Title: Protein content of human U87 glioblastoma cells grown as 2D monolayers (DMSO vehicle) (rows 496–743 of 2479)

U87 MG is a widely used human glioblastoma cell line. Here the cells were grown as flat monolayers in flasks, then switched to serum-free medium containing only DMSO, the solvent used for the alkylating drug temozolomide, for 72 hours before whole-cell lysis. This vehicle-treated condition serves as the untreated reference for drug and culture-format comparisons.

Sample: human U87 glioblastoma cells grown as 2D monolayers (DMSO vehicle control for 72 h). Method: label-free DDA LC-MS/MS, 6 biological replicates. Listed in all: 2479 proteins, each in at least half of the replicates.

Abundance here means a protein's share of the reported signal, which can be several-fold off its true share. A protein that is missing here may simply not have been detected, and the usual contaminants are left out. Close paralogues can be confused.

496. Serine/threonine-protein phosphatase 2A 65 kDa regulatory subunit A alpha isoform (PPP2R1A) — 0.036%
497. Gamma-interferon-inducible protein 16 (IFI16) — 0.036%
498. Dystonin (DST) — 0.036%
499. Annexin A7 (ANXA7) — 0.036%
500. Procollagen-lysine,2-oxoglutarate 5-dioxygenase 1 (PLOD1) — 0.035%
501. Activating signal cointegrator 1 complex subunit 3 (ASCC3) — 0.035%
502. cAMP-dependent protein kinase catalytic subunit alpha (PRKACA) — 0.035%
503. Small ribosomal subunit protein eS6 (RPS6) — 0.035%
504. Membrane-bound acylglycerophosphatidylinositol O-acyltransferase MBOAT7 (MBOAT7) — 0.035%
505. Mitochondrial import receptor subunit TOM34 (TOMM34) — 0.035%
506. Dolichyl-diphosphooligosaccharide--protein glycosyltransferase subunit MAGT1 (MAGT1) — 0.035%
507. Voltage-gated monoatomic cation channel TMEM109 (TMEM109) — 0.035%
508. Calcium-activated potassium channel subunit alpha-1 (KCNMA1) — 0.035%
509. Exportin-1 (XPO1) — 0.035%
510. Trafficking protein particle complex subunit 11 (TRAPPC11) — 0.035%
511. 2-oxoglutarate dehydrogenase complex component E1 (OGDH) — 0.034%
512. 14-3-3 protein eta (YWHAH) — 0.034%
513. Platelet-activating factor acetylhydrolase IB subunit beta (PAFAH1B1) — 0.034%
514. AP-3 complex subunit beta-1 (AP3B1) — 0.034%
515. Synaptobrevin homolog YKT6 (YKT6) — 0.034%
516. Transmembrane protein 33 (TMEM33) — 0.034%
517. Ras-related protein Rab-6A (RAB6A) — 0.034%
518. COP9 signalosome complex subunit 3 (COPS3) — 0.034%
519. Brefeldin A-inhibited guanine nucleotide-exchange protein 1 (ARFGEF1) — 0.034%
520. Eukaryotic initiation factor 4A-III (EIF4A3) — 0.034%
521. T-complex protein 1 subunit beta (CCT2) — 0.034%
522. Ras-related protein Rab-8A (RAB8A) — 0.034%
523. Glutamine--fructose-6-phosphate aminotransferase [isomerizing] 1 (GFPT1) — 0.034%
524. Interleukin enhancer-binding factor 3 (ILF3) — 0.033%
525. Proteasome activator complex subunit 2 (PSME2) — 0.033%
526. Large ribosomal subunit protein uL29 (RPL35) — 0.033%
527. NADH dehydrogenase [ubiquinone] 1 alpha subcomplex subunit 9, mitochondrial (NDUFA9) — 0.033%
528. Actin-related protein 2/3 complex subunit 4 (ARPC4) — 0.033%
529. Methionine--tRNA ligase, cytoplasmic (MARS1) — 0.033%
530. Sarcoplasmic/endoplasmic reticulum calcium ATPase 2 (ATP2A2) — 0.033%
531. Actin-related protein 2 (ACTR2) — 0.033%
532. Secretory carrier-associated membrane protein 4 (SCAMP4) — 0.032%
533. Alpha-2-macroglobulin receptor-associated protein (LRPAP1) — 0.032%
534. Guanine nucleotide-binding protein G(i) subunit alpha-2 (GNAI2) — 0.032%
535. Non-selective voltage-gated ion channel VDAC2 (VDAC2) — 0.032%
536. Epidermal growth factor receptor (EGFR) — 0.032%
537. Eukaryotic translation initiation factor 4 gamma 2 (EIF4G2) — 0.032%
538. Spliceosome associated factor 3, U4/U6 recycling protein (SART3) — 0.032%
539. Stalled ribosome sensor GCN1 (GCN1) — 0.032%
540. Heterogeneous nuclear ribonucleoprotein H (HNRNPH1) — 0.032%
541. Proteasome subunit beta type-6 (PSMB6) — 0.032%
542. Glycogen phosphorylase, brain form (PYGB) — 0.032%
543. Histone deacetylase 1 (HDAC1) — 0.032%
544. Small ribosomal subunit protein eS21 (RPS21) — 0.032%
545. Histone H2AX (H2AX) — 0.032%
546. Bifunctional glutamate/proline--tRNA ligase (EPRS1) — 0.032%
547. Large ribosomal subunit protein eL34 (RPL34) — 0.032%
548. Large ribosomal subunit protein uL10 (RPLP0) — 0.031%
549. 26S proteasome non-ATPase regulatory subunit 13 (PSMD13) — 0.031%
550. Serine/threonine-protein phosphatase PP1-beta catalytic subunit (PPP1CB) — 0.031%
551. Large ribosomal subunit protein uL5 (RPL11) — 0.031%
552. DNA topoisomerase 2-beta (TOP2B) — 0.031%
553. DNA-directed RNA polymerases I, II, and III subunit RPABC1 (POLR2E) — 0.031%
554. Importin-9 (IPO9) — 0.031%
555. Ras-related protein Rab-18 (RAB18) — 0.031%
556. Polypeptide N-acetylgalactosaminyltransferase 2 (GALNT2) — 0.031%
557. Vitamin K-dependent gamma-carboxylase (GGCX) — 0.031%
558. Kinectin (KTN1) — 0.031%
559. Cullin-associated NEDD8-dissociated protein 1 (CAND1) — 0.031%
560. Ras-related protein Rab-1B (RAB1B) — 0.03%
561. Small ribosomal subunit protein eS10 (RPS10) — 0.03%
562. Casein kinase II subunit alpha' (CSNK2A2) — 0.03%
563. Exocyst complex component 6B (EXOC6B) — 0.03%
564. Golgi apparatus protein 1 (GLG1) — 0.03%
565. Vesicle transport through interaction with t-SNAREs homolog 1A (VTI1A) — 0.03%
566. Protein NipSnap homolog 1 (NIPSNAP1) — 0.03%
567. Kynureninase (KYNU) — 0.03%
568. RNA-splicing ligase RtcB homolog (RTCB) — 0.03%
569. Ras-related protein Ral-B (RALB) — 0.03%
570. Fibronectin (FN1) — 0.03%
571. Activator of 90 kDa heat shock protein ATPase homolog 1 (AHSA1) — 0.03%
572. Protein transport protein Sec23A (SEC23A) — 0.03%
573. Interleukin-6 (IL6) — 0.029%
574. Y-box-binding protein 1 (YBX1) — 0.029%
575. Heat shock 70 kDa protein 4L (HSPA4L) — 0.029%
576. Eukaryotic translation initiation factor 3 subunit M (EIF3M) — 0.029%
577. U1 small nuclear ribonucleoprotein 70 kDa (SNRNP70) — 0.029%
578. Cytochrome c oxidase subunit 2 (MT-CO2) — 0.029%
579. Synaptic vesicle membrane protein VAT-1 homolog (VAT1) — 0.029%
580. Coactosin-like protein (COTL1) — 0.029%
581. Ras-related protein Rab-13 (RAB13) — 0.028%
582. Serine/arginine-rich splicing factor 4 (SRSF4) — 0.028%
583. Ubiquitin-like modifier-activating enzyme 6 (UBA6) — 0.028%
584. Phosphatidylinositol 5-phosphate 4-kinase type-2 alpha (PIP4K2A) — 0.028%
585. Endoplasmic reticulum-Golgi intermediate compartment protein 1 (ERGIC1) — 0.028%
586. Protein S100-A10 (S100A10) — 0.028%
587. Large ribosomal subunit protein eL36 (RPL36) — 0.028%
588. Small ribosomal subunit protein RACK1 (RACK1) — 0.028%
589. Matrin-3 (MATR3) — 0.028%
590. Ras-related protein Rab-2A (RAB2A) — 0.028%
591. Nuclear transport factor 2 (NUTF2) — 0.028%
592. 26S proteasome regulatory subunit 6B (PSMC4) — 0.028%
593. Exocyst complex component 5 (EXOC5) — 0.028%
594. Splicing factor 3B subunit 3 (SF3B3) — 0.028%
595. Prolyl endopeptidase (PREP) — 0.028%
596. Translocation protein SEC63 homolog (SEC63) — 0.028%
597. Nuclear cap-binding protein subunit 1 (NCBP1) — 0.028%
598. Poly(rC)-binding protein 1 (PCBP1) — 0.027%
599. Dolichyl-diphosphooligosaccharide--protein glycosyltransferase 48 kDa subunit (DDOST) — 0.027%
600. Lon protease homolog, mitochondrial (LONP1) — 0.027%
601. Dynamin-1 (DNM1) — 0.027%
602. Peptidyl-prolyl cis-trans isomerase FKBP5 (FKBP5) — 0.027%
603. Histone H1.5 (H1-5) — 0.027%
604. Density-regulated protein (DENR) — 0.027%
605. Glucosidase 2 subunit beta (PRKCSH) — 0.027%
606. DNA mismatch repair protein Msh6 (MSH6) — 0.027%
607. Aldo-keto reductase family 1 member B15 (AKR1B15) — 0.027%
608. Phosphatidylinositol transfer protein beta isoform (PITPNB) — 0.027%
609. Translocating chain-associated membrane protein 1 (TRAM1) — 0.027%
610. Protein flightless-1 homolog (FLII) — 0.027%
611. Vesicle-associated membrane protein-associated protein A (VAPA) — 0.027%
612. Histone H1.10 (H1-10) — 0.027%
613. Atlastin-3 (ATL3) — 0.027%
614. Fatty acid CoA ligase Acsl3 (ACSL3) — 0.027%
615. Transmembrane 9 superfamily member 2 (TM9SF2) — 0.027%
616. NADH-cytochrome b5 reductase 3 (CYB5R3) — 0.027%
617. Transmembrane emp24 domain-containing protein 5 (TMED5) — 0.027%
618. 26S proteasome regulatory subunit 10B (PSMC6) — 0.027%
619. Histone H3.1t (H3-4) — 0.027%
620. Dolichyl-phosphate beta-glucosyltransferase (ALG5) — 0.026%
621. Gap junction alpha-1 protein (GJA1) — 0.026%
622. Ras-related protein Rab-14 (RAB14) — 0.026%
623. Alcohol dehydrogenase class-3 (ADH5) — 0.026%
624. NEDD8-conjugating enzyme Ubc12 (UBE2M) — 0.026%
625. Probable ATP-dependent RNA helicase DDX5 (DDX5) — 0.026%
626. DnaJ homolog subfamily B member 1 (DNAJB1) — 0.026%
627. Chloride intracellular channel protein 1 (CLIC1) — 0.026%
628. Serine--tRNA ligase, cytoplasmic (SARS1) — 0.026%
629. Transmembrane emp24 domain-containing protein 9 (TMED9) — 0.026%
630. Coatomer subunit zeta-1 (COPZ1) — 0.026%
631. Protein transport protein Sec61 subunit gamma (SEC61G) — 0.026%
632. N-alpha-acetyltransferase 15, NatA auxiliary subunit (NAA15) — 0.026%
633. Importin subunit alpha-3 (KPNA4) — 0.026%
634. ER membrane protein complex subunit 1 (EMC1) — 0.026%
635. Tubulin alpha-4A chain (TUBA4A) — 0.026%
636. Rho-related GTP-binding protein RhoC (RHOC) — 0.026%
637. Flotillin-2 (FLOT2) — 0.026%
638. Phosphoribosylformylglycinamidine synthase (PFAS) — 0.025%
639. C-1-tetrahydrofolate synthase, cytoplasmic (MTHFD1) — 0.025%
640. Ribosome production factor 2 homolog (RPF2) — 0.025%
641. NADP-dependent malic enzyme (ME1) — 0.025%, seen in 5 of 6
642. Nuclear pore complex protein Nup160 (NUP160) — 0.025%
643. SWI/SNF-related matrix-associated actin-dependent regulator of chromatin subfamily A member 2 (SMARCA2) — 0.025%
644. Unconventional myosin-VI (MYO6) — 0.025%
645. Syntenin-1 (SDCBP) — 0.025%
646. Tyrosine--tRNA ligase, cytoplasmic (YARS1) — 0.025%
647. Transcription intermediary factor 1-beta (TRIM28) — 0.025%
648. Adenine phosphoribosyltransferase (APRT) — 0.025%
649. SH3 and PX domain-containing protein 2B (SH3PXD2B) — 0.025%
650. Thioredoxin-dependent peroxide reductase, mitochondrial (PRDX3) — 0.025%
651. Histone H2A.Z (H2AZ1) — 0.025%
652. Signal transducer and activator of transcription 1-alpha/beta (STAT1) — 0.025%
653. Twinfilin-1 (TWF1) — 0.025%
654. AP-3 complex subunit delta-1 (AP3D1) — 0.024%
655. Signal recognition particle subunit SRP68 (SRP68) — 0.024%
656. ATP-dependent RNA helicase DDX19B (DDX19B) — 0.024%, seen in 4 of 6
657. V-type proton ATPase subunit D (ATP6V1D) — 0.024%
658. Small ribosomal subunit protein eS19 (RPS19) — 0.024%
659. Ubiquitin carboxyl-terminal hydrolase 7 (USP7) — 0.024%
660. Dynamin-2 (DNM2) — 0.024%
661. Galectin-1 (LGALS1) — 0.024%
662. Leucine carboxyl methyltransferase 1 (LCMT1) — 0.024%
663. Striatin-interacting protein 1 (STRIP1) — 0.024%
664. Electrogenic aspartate/glutamate antiporter SLC25A13, mitochondrial (SLC25A13) — 0.024%
665. Protein arginine N-methyltransferase 1 (PRMT1) — 0.024%
666. Nucleobindin-2 (NUCB2) — 0.024%
667. SRA stem-loop-interacting RNA-binding protein, mitochondrial (SLIRP) — 0.024%
668. Conserved oligomeric Golgi complex subunit 4 (COG4) — 0.024%
669. Transgelin-2 (TAGLN2) — 0.024%
670. Small ribosomal subunit protein uS14 (RPS29) — 0.024%
671. Non-POU domain-containing octamer-binding protein (NONO) — 0.023%
672. Eukaryotic initiation factor 4A-II (EIF4A2) — 0.023%
673. Ras-related protein Rap-1A (RAP1A) — 0.023%
674. Surfeit locus protein 4 (SURF4) — 0.023%
675. Rho GTPase-activating protein 1 (ARHGAP1) — 0.023%
676. Phosphoserine aminotransferase (PSAT1) — 0.023%
677. Peptidyl-prolyl cis-trans isomerase-like 1 (PPIL1) — 0.023%
678. Pre-mRNA-processing factor 19 (PRPF19) — 0.023%
679. Cyclin-dependent kinase 5 (CDK5) — 0.023%
680. Lamin-B2 (LMNB2) — 0.023%
681. U2 small nuclear ribonucleoprotein A' (SNRPA1) — 0.023%
682. ATP-dependent RNA helicase DDX3X (DDX3X) — 0.023%
683. Translocon-associated protein subunit delta (SSR4) — 0.023%
684. NADPH--cytochrome P450 reductase (POR) — 0.023%
685. Thioredoxin-related transmembrane protein 1 (TMX1) — 0.023%
686. Nucleolar protein 56 (NOP56) — 0.023%
687. Vacuolar protein sorting-associated protein 26A (VPS26A) — 0.023%
688. Eukaryotic translation initiation factor 3 subunit D (EIF3D) — 0.022%
689. Mitogen-activated protein kinase kinase kinase kinase 4 (MAP4K4) — 0.022%
690. Small ribosomal subunit protein uS12 (RPS23) — 0.022%
691. UDP-glucose:glycoprotein glucosyltransferase 1 (UGGT1) — 0.022%
692. Up-regulator of cell proliferation (URGCP) — 0.022%
693. E3 ubiquitin-protein ligase ARIH1 (ARIH1) — 0.022%
694. PRA1 family protein 3 (ARL6IP5) — 0.022%
695. Prostaglandin reductase 1 (PTGR1) — 0.022%
696. Ceroid-lipofuscinosis neuronal protein 6 (CLN6) — 0.022%
697. Transcription elongation factor A protein 1 (TCEA1) — 0.022%
698. Phenylalanine--tRNA ligase alpha subunit (FARSA) — 0.022%
699. Small nuclear ribonucleoprotein Sm D2 (SNRPD2) — 0.022%
700. Transmembrane emp24 domain-containing protein 7 (TMED7) — 0.022%
701. Protein FAM162A (FAM162A) — 0.022%
702. Tryptophan--tRNA ligase, cytoplasmic (WARS1) — 0.022%
703. SRSF protein kinase 1 (SRPK1) — 0.021%
704. 4-trimethylaminobutyraldehyde dehydrogenase (ALDH9A1) — 0.021%
705. High mobility group protein B1 (HMGB1) — 0.021%
706. Cytoplasmic FMR1-interacting protein 1 (CYFIP1) — 0.021%
707. Plastin-3 (PLS3) — 0.021%
708. Histone H2A type 1-B/E (H2AC4) — 0.021%
709. V-type proton ATPase subunit E 1 (ATP6V1E1) — 0.021%
710. Mitochondrial glutamate carrier 1 (SLC25A22) — 0.021%
711. Peptidyl-prolyl cis-trans isomerase FKBP8 (FKBP8) — 0.021%
712. Copine-3 (CPNE3) — 0.021%
713. SEC23-interacting protein (SEC23IP) — 0.021%
714. Serine/threonine-protein phosphatase 2A activator (PTPA) — 0.021%
715. Large ribosomal subunit protein uL11 (RPL12) — 0.02%
716. Eukaryotic peptide chain release factor subunit 1 (ETF1) — 0.02%
717. DNA (cytosine-5)-methyltransferase 1 (DNMT1) — 0.02%
718. UDP-glucose 6-dehydrogenase (UGDH) — 0.02%
719. Acyl-coenzyme A thioesterase 1 (ACOT1) — 0.02%
720. Mitochondrial carrier homolog 2 (MTCH2) — 0.02%
721. ATP-binding cassette sub-family E member 1 (ABCE1) — 0.02%
722. ATP-binding cassette sub-family F member 2 (ABCF2) — 0.02%
723. Protein phosphatase methylesterase 1 (PPME1) — 0.02%
724. ATP-dependent RNA helicase DHX30 (DHX30) — 0.02%
725. Eukaryotic translation initiation factor 2 subunit 2 (EIF2S2) — 0.02%
726. Acyl-protein thioesterase 2 (LYPLA2) — 0.02%
727. Beta-galactosidase (GLB1) — 0.02%
728. Protein unc-45 homolog A (UNC45A) — 0.02%
729. Calreticulin (CALR) — 0.02%
730. Patatin-like phospholipase domain-containing protein 6 (PNPLA6) — 0.02%
731. Histidine--tRNA ligase, mitochondrial (HARS2) — 0.02%
732. Gasdermin-E (GSDME) — 0.02%
733. Transmembrane emp24 domain-containing protein 2 (TMED2) — 0.02%
734. Heterogeneous nuclear ribonucleoprotein D-like (HNRNPDL) — 0.02%
735. Serine/threonine-protein phosphatase 2A catalytic subunit alpha isoform (PPP2CA) — 0.02%
736. Serine/threonine-protein kinase PRP4 homolog (PRP4K) — 0.02%
737. 5'-AMP-activated protein kinase catalytic subunit alpha-1 (PRKAA1) — 0.019%
738. Collagen alpha-2(I) chain (COL1A2) — 0.019%
739. Unconventional myosin-Id (MYO1D) — 0.019%
740. Mitochondrial fission factor (MFF) — 0.019%
741. Desmoplakin (DSP) — 0.019%
742. Ribonucleoside-diphosphate reductase large subunit (RRM1) — 0.019%
743. Mitochondrial adenyl nucleotide antiporter SLC25A24 (SLC25A24) — 0.019%